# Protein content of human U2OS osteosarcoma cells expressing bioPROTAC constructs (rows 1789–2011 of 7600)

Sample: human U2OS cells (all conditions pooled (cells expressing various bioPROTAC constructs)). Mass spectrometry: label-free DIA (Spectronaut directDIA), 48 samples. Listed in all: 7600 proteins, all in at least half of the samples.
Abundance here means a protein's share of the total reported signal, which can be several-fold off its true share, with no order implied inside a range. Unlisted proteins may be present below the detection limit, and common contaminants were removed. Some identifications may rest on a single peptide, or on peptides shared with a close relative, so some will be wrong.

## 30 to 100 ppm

| gene | protein id | name |
| --- | --- | --- |
| AACS | Q86V21 | Acetoacetyl-CoA synthetase |
| ABI1 | Q8IZP0 | Abl interactor 1 |
| ACOT9 | Q9Y305 | Acyl-coenzyme A thioesterase 9, mitochondrial |
| AKR7A2 | O43488 | Aflatoxin B1 aldehyde reductase member 2 |
| ALDH18A1 | P54886 | Delta-1-pyrroline-5-carboxylate synthase |
| AP3M1 | Q9Y2T2 | AP-3 complex subunit mu-1 |
| ARF1 | P84077 | ADP-ribosylation factor 1 |
| ARFGAP1 | Q8N6T3 | ADP-ribosylation factor GTPase-activating protein 1 |
| ASH2L | Q9UBL3 | Set1/Ash2 histone methyltransferase complex subunit ASH2 |
| ATAD2 | Q6PL18 | ATPase family AAA domain-containing protein 2 |
| ATAD2B | Q9ULI0 | ATPase family AAA domain-containing protein 2B |
| ATP5ME | P56385 | ATP synthase F(0) complex subunit e, mitochondrial |
| ATP5MG | O75964 | ATP synthase F(0) complex subunit g, mitochondrial |
| ATP6V1B2 | P21281 | V-type proton ATPase subunit B, brain isoform |
| ATP6V1E1 | P36543 | V-type proton ATPase subunit E 1 |
| AUP1 | Q9Y679 | Lipid droplet-regulating VLDL assembly factor AUP1 |
| BICD2 | Q8TD16 | Protein bicaudal D homolog 2 |
| BNIP1 | Q12981 | Vesicle transport protein SEC20 |
| CASP3 | P42574 | Caspase-3 |
| CAT | P04040 | Catalase |
| CBR1 | P16152 | Carbonyl reductase [NADPH] 1 |
| CBS | P35520 | Cystathionine beta-synthase |
| CCDC22 | O60826 | Coiled-coil domain-containing protein 22 |
| CD81 | P60033 | CD81 antigen |
| CDC27 | P30260 | Cell division cycle protein 27 homolog |
| CDH2 | P19022 | Cadherin-2 |
| CDKN2AIPNL | Q96HQ2 | CDKN2AIP N-terminal-like protein |
| CENPF | P49454 | Centromere protein F |
| CEP170 | Q5SW79 | Centrosomal protein of 170 kDa |
| CHMP1A | Q9HD42 | Charged multivesicular body protein 1a |
| CMC2 | Q9NRP2 | COX assembly mitochondrial protein 2 homolog |
| COA7 | Q96BR5 | Cytochrome c oxidase assembly factor 7 |
| CSNK2B | P67870 | Casein kinase II subunit beta |
| CTBP1 | Q13363 | C-terminal-binding protein 1 |
| CUL3 | Q13618 | Cullin-3 |
| CYB5R1 | Q9UHQ9 | NADH-cytochrome b5 reductase 1 |
| CYFIP1 | Q7L576 | Cytoplasmic FMR1-interacting protein 1 |
| CYP51A1 | Q16850 | Lanosterol 14-alpha demethylase |
| DARS2 | Q6PI48 | Aspartate--tRNA ligase, mitochondrial |
| DCK | P27707 | Deoxycytidine kinase |
| DDX10 | Q13206 | Probable ATP-dependent RNA helicase DDX10 |
| DDX19A | Q9NUU7 | ATP-dependent RNA helicase DDX19A |
| DDX56 | Q9NY93 | Probable ATP-dependent RNA helicase DDX56 |
| DHX16 | O60231 | Pre-mRNA-splicing factor ATP-dependent RNA helicase DHX16 |
| DHX38 | Q92620 | Pre-mRNA-splicing factor ATP-dependent RNA helicase PRP16 |
| DLG1 | Q12959 | Disks large homolog 1 |
| DNM2 | P50570 | Dynamin-2 |
| DOCK7 | Q96N67 | Dedicator of cytokinesis protein 7 |
| DST | Q03001 | Dystonin |
| DYNC1I2 | Q13409 | Cytoplasmic dynein 1 intermediate chain 2 |
| DYNC1LI2 | O43237 | Cytoplasmic dynein 1 light intermediate chain 2 |
| EDEM3 | Q9BZQ6 | ER degradation-enhancing alpha-mannosidase-like protein 3 |
| EHBP1L1 | Q8N3D4 | EH domain-binding protein 1-like protein 1 |
| EHD4 | Q9H223 | EH domain-containing protein 4 |
| EIF1AD | Q8N9N8 | Probable RNA-binding protein EIF1AD |
| EIF4EBP1 | Q13541 | Eukaryotic translation initiation factor 4E-binding protein 1 |
| ELP3 | Q9H9T3 | Elongator complex protein 3 |
| EMC2 | Q15006 | ER membrane protein complex subunit 2 |
| EPHB2 | P29323 | Ephrin type-B receptor 2 |
| ESF1 | Q9H501 | ESF1 homolog |
| EXOSC3 | Q9NQT5 | Exosome complex component RRP40 |
| EZHIP | Q86X51 | EZH inhibitory protein |
| FADS2 | O95864 | Acyl-CoA 6-desaturase |
| FAM114A1 | Q8IWE2 | Protein NOXP20 |
| FAM120A | Q9NZB2 | Constitutive coactivator of PPAR-gamma-like protein 1 |
| FKBP14 | Q9NWM8 | Peptidyl-prolyl cis-trans isomerase FKBP14 |
| FRG1 | Q14331 | Protein FRG1 |
| FXN | Q16595 | Frataxin, mitochondrial |
| GALNT2 | Q10471 | Polypeptide N-acetylgalactosaminyltransferase 2 |
| GATD3 | P0DPI2 | Glutamine amidotransferase-like class 1 domain-containing protein 3, mitochondrial |
| GBF1 | Q92538 | Golgi-specific brefeldin A-resistance guanine nucleotide exchange factor 1 |
| GINS2 | Q9Y248 | DNA replication complex GINS protein PSF2 |
| GINS3 | Q9BRX5 | DNA replication complex GINS protein PSF3 |
| GNA13 | Q14344 | Guanine nucleotide-binding protein subunit alpha-13 |
| GNB4 | Q9HAV0 | Guanine nucleotide-binding protein subunit beta-4 |
| GOLGB1 | Q14789 | Golgin subfamily B member 1 |
| GSTZ1 | O43708 | Maleylacetoacetate isomerase |
| HDHD5 | Q9BXW7 | Haloacid dehalogenase-like hydrolase domain-containing 5 |
| HGH1 | Q9BTY7 | Protein HGH1 homolog |
| HIKESHI | Q53FT3 | Protein Hikeshi |
| HPF1 | Q9NWY4 | Histone PARylation factor 1 |
| IDE | P14735 | Insulin-degrading enzyme |
| IDH2 | P48735 | Isocitrate dehydrogenase [NADP], mitochondrial |
| IFI16 | Q16666 | Gamma-interferon-inducible protein 16 |
| IGF2R | P11717 | Cation-independent mannose-6-phosphate receptor |
| ILK | Q13418 | Scaffold protein ILK |
| ILVBL | A1L0T0 | 2-hydroxyacyl-CoA lyase 2 |
| IMPA1 | P29218 | Inositol monophosphatase 1 |
| IST1 | P53990 | IST1 homolog |
| JMJD6 | Q6NYC1 | Bifunctional arginine demethylase and lysyl-hydroxylase JMJD6 |
| KIFC1 | Q9BW19 | Kinesin-like protein KIFC1 |
| KPNA4 | O00629 | Importin subunit alpha-3 |
| LEMD2 | Q8NC56 | LEM domain-containing protein 2 |
| LRRC8E | Q6NSJ5 | Volume-regulated anion channel subunit LRRC8E |
| LRRFIP1 | Q32MZ4 | Leucine-rich repeat flightless-interacting protein 1 |
| LSS | P48449 | Lanosterol synthase |
| MACF1 | Q9UPN3 | Microtubule-actin cross-linking factor 1, isoforms 1/2/3/4/5 |
| MAP1A | P78559 | Microtubule-associated protein 1A |
| MAP2K3 | P46734 | Dual specificity mitogen-activated protein kinase kinase 3 |
| MAPRE2 | Q15555 | Microtubule-associated protein RP/EB family member 2 |
| MCCC2 | Q9HCC0 | Methylcrotonoyl-CoA carboxylase beta chain, mitochondrial |
| MCMBP | Q9BTE3 | Mini-chromosome maintenance complex-binding protein |
| MIEN1 | Q9BRT3 | Migration and invasion enhancer 1 |
| MRPL44 | Q9H9J2 | Large ribosomal subunit protein mL44 |
| MRPL45 | Q9BRJ2 | Large ribosomal subunit protein mL45 |
| MRPL48 | Q96GC5 | Large ribosomal subunit protein mL48 |
| MRPL49 | Q13405 | Large ribosomal subunit protein mL49 |
| MRPL57 | Q9BQC6 | Large ribosomal subunit protein mL63 |
| MRPS10 | P82664 | Small ribosomal subunit protein uS10m |
| MRPS6 | P82932 | Small ribosomal subunit protein bS6m |
| MRRF | Q96E11 | Ribosome-recycling factor, mitochondrial |
| MTAP | Q13126 | S-methyl-5'-thioadenosine phosphorylase |
| NAA10 | P41227 | N-alpha-acetyltransferase 10 |
| NCOR2 | Q9Y618 | Nuclear receptor corepressor 2 |
| NDUFB11 | Q9NX14 | NADH dehydrogenase [ubiquinone] 1 beta subcomplex subunit 11, mitochondrial |
| NDUFS3 | O75489 | NADH dehydrogenase [ubiquinone] iron-sulfur protein 3, mitochondrial |
| NDUFV2 | P19404 | NADH dehydrogenase [ubiquinone] flavoprotein 2, mitochondrial |
| NECTIN2 | Q92692 | Nectin-2 |
| NLN | Q9BYT8 | Neurolysin, mitochondrial |
| NME7 | Q9Y5B8 | Nucleoside diphosphate kinase homolog 7 |
| NOL7 | Q9UMY1 | U3 small nucleolar RNA-associated protein NOL7 |
| NOSIP | Q9Y314 | Nitric oxide synthase-interacting protein |
| NRBP1 | Q9UHY1 | Nuclear receptor-binding protein |
| NUCB1 | Q02818 | Nucleobindin-1 |
| NUF2 | Q9BZD4 | Kinetochore protein Nuf2 |
| NUP205 | Q92621 | Nuclear pore complex protein Nup205 |
| OGFOD1 | Q8N543 | Prolyl 3-hydroxylase OGFOD1 |
| OSGEP | Q9NPF4 | tRNA N6-adenosine threonylcarbamoyltransferase |
| OXA1L | Q15070 | Mitochondrial inner membrane protein OXA1L |
| PAF1 | Q8N7H5 | RNA polymerase II-associated factor 1 homolog |
| PAFAH1B1 | P43034 | Platelet-activating factor acetylhydrolase IB subunit beta |
| PDCD11 | Q14690 | Protein RRP5 homolog |
| PDCD6 | O75340 | Programmed cell death protein 6 |
| PDHA1 | P08559 | Pyruvate dehydrogenase E1 component subunit alpha, somatic form, mitochondrial |
| PDHX | O00330 | Pyruvate dehydrogenase protein X component, mitochondrial |
| PDPR | Q8NCN5 | Pyruvate dehydrogenase phosphatase regulatory subunit, mitochondrial |
| PDXK | O00764 | Pyridoxal kinase |
| PEA15 | Q15121 | Astrocytic phosphoprotein PEA-15 |
| PEX19 | P40855 | Peroxisomal biogenesis factor 19 |
| PFDN4 | Q9NQP4 | Prefoldin subunit 4 |
| PFKL | P17858 | ATP-dependent 6-phosphofructokinase, liver type |
| PGK2 | P07205 | Phosphoglycerate kinase 2 |
| PICALM | Q13492 | Phosphatidylinositol-binding clathrin assembly protein |
| PLXNB2 | O15031 | Plexin-B2 |
| PNKP | Q96T60 | Bifunctional polynucleotide phosphatase/kinase |
| PNP | P00491 | Purine nucleoside phosphorylase |
| POFUT1 | Q9H488 | GDP-fucose protein O-fucosyltransferase 1 |
| POLDIP2 | Q9Y2S7 | Polymerase delta-interacting protein 2 |
| POLR1A | O95602 | DNA-directed RNA polymerase I subunit RPA1 |
| PPFIBP1 | Q86W92 | Liprin-beta-1 |
| PPIG | Q13427 | Peptidyl-prolyl cis-trans isomerase G |
| PPWD1 | Q96BP3 | Peptidylprolyl isomerase domain and WD repeat-containing protein 1 |
| PREB | Q9HCU5 | Guanine nucleotide-exchange factor SEC12 |
| PREP | P48147 | Prolyl endopeptidase |
| PRPF3 | O43395 | U4/U6 small nuclear ribonucleoprotein Prp3 |
| PSAP | P07602 | Prosaposin |
| PSMD12 | O00232 | 26S proteasome non-ATPase regulatory subunit 12 |
| PSMD14 | O00487 | 26S proteasome non-ATPase regulatory subunit 14 |
| PSME4 | Q14997 | Proteasome activator complex subunit 4 |
| PTMA | P06454 | Prothymosin alpha |
| PTPN23 | Q9H3S7 | Tyrosine-protein phosphatase non-receptor type 23 |
| PXN | P49023 | Paxillin |
| PYCR3 | Q53H96 | Pyrroline-5-carboxylate reductase 3 |
| QNG1 | Q5T6V5 | Queuosine 5'-phosphate N-glycosylase/hydrolase |
| RAB13 | P51153 | Ras-related protein Rab-13 |
| RAB14 | P61106 | Ras-related protein Rab-14 |
| RAB2A | P61019 | Ras-related protein Rab-2A |
| RAB3GAP1 | Q15042 | Rab3 GTPase-activating protein catalytic subunit |
| RALB | P11234 | Ras-related protein Ral-B |
| RBM17 | Q96I25 | Splicing factor 45 |
| RFC2 | P35250 | Replication factor C subunit 2 |
| RFC5 | P40937 | Replication factor C subunit 5 |
| RFT1 | Q96AA3 | Man(5)GlcNAc(2)-PP-dolichol translocation protein RFT1 |
| RIC8A | Q9NPQ8 | Chaperone Ric-8A |
| RING1 | Q06587 | E3 ubiquitin-protein ligase RING1 |
| RIOX2 | Q8IUF8 | Ribosomal oxygenase 2 |
| RNF114 | Q9Y508 | E3 ubiquitin-protein ligase RNF114 |
| RPAP3 | Q9H6T3 | RNA polymerase II-associated protein 3 |
| RPS26 | P62854 | Small ribosomal subunit protein eS26 |
| RRS1 | Q15050 | Ribosome biogenesis regulatory protein homolog |
| SAP30BP | Q9UHR5 | SAP30-binding protein |
| SARS2 | Q9NP81 | Serine--tRNA ligase, mitochondrial |
| SDF4 | Q9BRK5 | 45 kDa calcium-binding protein |
| SEC62 | Q99442 | Translocation protein SEC62 |
| SEPTIN8 | Q92599 | Septin-8 |
| SERPINB6 | P35237 | Serpin B6 |
| SF3B4 | Q15427 | Splicing factor 3B subunit 4 |
| SLC25A1 | P53007 | Tricarboxylate transport protein, mitochondrial |
| SLC25A10 | Q9UBX3 | Mitochondrial dicarboxylate carrier |
| SLC30A1 | Q9Y6M5 | Proton-coupled zinc antiporter SLC30A1 |
| SLC38A2 | Q96QD8 | Sodium-coupled neutral amino acid symporter 2 |
| SMARCA1 | P28370 | SWI/SNF-related matrix-associated actin-dependent regulator of chromatin subfamily A member 1 |
| SMARCE1 | Q969G3 | SWI/SNF-related matrix-associated actin-dependent regulator of chromatin subfamily E member 1 |
| SNAP23 | O00161 | Synaptosomal-associated protein 23 |
| SNX5 | Q9Y5X3 | Sorting nexin-5 |
| SRSF11 | Q05519 | Serine/arginine-rich splicing factor 11 |
| SUPV3L1 | Q8IYB8 | ATP-dependent RNA helicase SUPV3L1, mitochondrial |
| SURF2 | Q15527 | Surfeit locus protein 2 |
| TBCD | Q9BTW9 | Tubulin-specific chaperone D |
| TFIP11 | Q9UBB9 | Tuftelin-interacting protein 11 |
| THOP1 | P52888 | Thimet oligopeptidase |
| TJP2 | Q9UDY2 | Tight junction protein 2 |
| TM9SF4 | Q92544 | Transmembrane 9 superfamily member 4 |
| TMEM126A | Q9H061 | Transmembrane protein 126A |
| TOR1AIP2 | Q8NFQ8 | Torsin-1A-interacting protein 2 |
| TRMT6 | Q9UJA5 | tRNA (adenine(58)-N(1))-methyltransferase non-catalytic subunit TRM6 |
| TSR2 | Q969E8 | Pre-rRNA-processing protein TSR2 homolog |
| TSSC4 | Q9Y5U2 | U5 small nuclear ribonucleoprotein TSSC4 |
| TTC21B | Q7Z4L5 | Tetratricopeptide repeat protein 21B |
| UBE2T | Q9NPD8 | Ubiquitin-conjugating enzyme E2 T |
| UBL5 | Q9BZL1 | Ubiquitin-like protein 5 |
| UFL1 | O94874 | E3 UFM1-protein ligase 1 |
| UPP1 | Q16831 | Uridine phosphorylase 1 |
| USP10 | Q14694 | Ubiquitin carboxyl-terminal hydrolase 10 |
| UTP18 | Q9Y5J1 | U3 small nucleolar RNA-associated protein 18 homolog |
| WASL | O00401 | Actin nucleation-promoting factor WASL |
| WNK1 | Q9H4A3 | Serine/threonine-protein kinase WNK1 |
| YIPF4 | Q9BSR8 | Protein YIPF4 |
| YTHDF3 | Q7Z739 | YTH domain-containing family protein 3 |
| ZC3H11A | O75152 | Zinc finger CCCH domain-containing protein 11A |
| ZC3H15 | Q8WU90 | Zinc finger CCCH domain-containing protein 15 |
| ZNRD2 | O60232 | Protein ZNRD2 |
| ZW10 | O43264 | Centromere/kinetochore protein zw10 homolog |